**map4l, Microtubule-associated protein in Danio rerio**

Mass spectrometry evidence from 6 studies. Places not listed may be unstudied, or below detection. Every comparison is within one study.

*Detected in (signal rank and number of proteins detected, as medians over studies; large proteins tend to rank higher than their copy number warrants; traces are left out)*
telencephalon	no. 100 of 420 (2 studies, 54 to 150)
eye	no. 410 of 2700 (1 study)
medulla oblongata	no. 230 of 580 (1 study)
embryo	no. 800 of 4600 (2 studies, 540 to 1100)
larva	no. 1000 of 6000 (1 study)
tectum and habenula	no. 390 of 720 (1 study)

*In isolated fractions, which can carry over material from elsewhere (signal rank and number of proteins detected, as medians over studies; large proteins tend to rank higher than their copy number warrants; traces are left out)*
retina photoreceptors, outer segments	no. 210 of 1000 (1 study)